## Succinate--CoA ligase [ADP/GDP-forming] subunit alpha, mitochondrial (SUCLG1), Macaca mulatta [A0A1D5Q7J9]

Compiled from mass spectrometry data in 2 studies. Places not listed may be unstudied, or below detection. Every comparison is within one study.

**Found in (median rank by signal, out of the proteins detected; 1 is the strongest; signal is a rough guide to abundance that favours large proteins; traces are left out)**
  kidney | rank 130 of 5900 (1 study)
  duodenum | rank 190 of 5900 (1 study)
  heart | rank 150 of 3300 (1 study)
  thymus | rank 350 of 6800 (1 study)
  pancreas | rank 310 of 5300 (1 study)
  adrenal gland | rank 380 of 7100 (1 study)
  hippocampus | rank 360 of 5800 (1 study)
  superior temporal gyrus | rank 370 of 6000 (1 study)
  cecum | rank 400 of 6500 (1 study)
  fallopian tube | rank 400 of 6400 (1 study)
  liver | rank 350 of 4900 (1 study)
  frontal pole | rank 400 of 6000 (1 study)
  stomach | rank 420 of 6600 (1 study)
  hypothalamus | rank 410 of 6100 (1 study)
  supramarginal gyrus | rank 420 of 6200 (1 study)
  primary visual cortex | rank 190 of 1200 (1 study)
  skin of back | rank 420 of 5300 (1 study)
  ileocecum | rank 480 of 5300 (1 study)
  spleen | rank 530 of 6400 (1 study)
  entorhinal cortex | rank 240 of 1300 (1 study)
  thyroid gland | rank 480 of 5000 (1 study)
  skeletal muscle | rank 320 of 2000 (1 study)
  carotid artery | rank 520 of 4500 (1 study)
  pituitary gland | rank 670 of 7200 (1 study)
  lung | rank 620 of 6200 (1 study)
  femoral artery | rank 490 of 3500 (1 study)
  facial skin | rank 560 of 3400 (1 study)
  dorsolateral prefrontal cortex | rank 320 of 1100 (1 study)
  uterus | rank 750 of 4800 (1 study)
  femoral vein | rank 660 of 3300 (1 study)
  aortic arch | rank 840 of 4800 (1 study)
  ovary | rank 860 of 4400 (1 study)